## TOA1 – Transcription initiation factor IIA large subunit, Saccharomyces cerevisiae [P32773]

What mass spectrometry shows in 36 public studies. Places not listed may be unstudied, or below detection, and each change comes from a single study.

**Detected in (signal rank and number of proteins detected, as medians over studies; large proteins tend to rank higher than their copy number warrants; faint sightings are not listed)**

  colonies; #1300 of 2500 (1 study)
  cultured cells; #1900 of 3500 (30 studies, middle half 1400 to 2100)

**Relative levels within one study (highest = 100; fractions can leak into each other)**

  fractions of cultured cells: 50 kDa filter retentate 100, 100 kDa filter retentate 68, 30 kDa filter retentate 20

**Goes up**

  46 °C for 30 min vs 25 °C [soluble fraction of Saccharomyces cerevisiae cultures]: 2.6x (n=3)
  desiccated and rehydrated soluble fraction vs total lysate [clarified lysate of Saccharomyces cerevisiae BY4742 cells from log-phase culture]: 1.9x (n=3)
  8 mM DTT (2 h) vs untreated [whole-cell homogenate of Saccharomyces cerevisiae (strain SSY122) cells grown in SCD medium]: quantified only in DTT (n=3)
  prior heat shock vs no heat shock, 1 h glucose starvation [haploid Saccharomyces cerevisiae cells grown in SCD medium]: 1.9x (n=4)

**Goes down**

  Zeocin vs untreated, in wild-type cells [chromatin fraction of alpha-factor G1-arrested Saccharomyces cerevisiae cells]: 4.5x (n=3)
  Hsf1 depletion with Msn2/Msn4 deletion vs control strain, at 37 °C for 30 min [Saccharomyces cerevisiae anchor-away strain cells]: 2x (n=3)
  Hsf1 depletion with Msn2/Msn4 deletion vs control strain, at 42 °C for 30 min [Saccharomyces cerevisiae anchor-away strain cells]: 1.9x (n=3)

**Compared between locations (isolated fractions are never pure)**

  Elo3-isolated ER membranes vs whole cell lysate [Saccharomyces cerevisiae cells expressing Elo3 bait grown in SCD complete medium]: 4.8x lower (n=3)
  Rtn1-isolated ER membranes vs whole cell lysate [Saccharomyces cerevisiae cells expressing Rtn1 bait grown in SCD complete medium]: 4.6x lower (n=3)